## Plasmodium falciparum PF3D7_1439100, DEAD/DEAH box helicase, putative

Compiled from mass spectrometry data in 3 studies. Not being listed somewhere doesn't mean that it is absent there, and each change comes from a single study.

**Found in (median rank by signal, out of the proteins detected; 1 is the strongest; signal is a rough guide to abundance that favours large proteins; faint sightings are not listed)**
• cultured cells  #2200 of 3800 (2 studies, 1600 to 2800)
• gametocytes  #2600 of 4300 (1 study)
• asexual blood stage (Plasmodium falciparum with Homo sapiens)  #3600 of 5900 (1 study)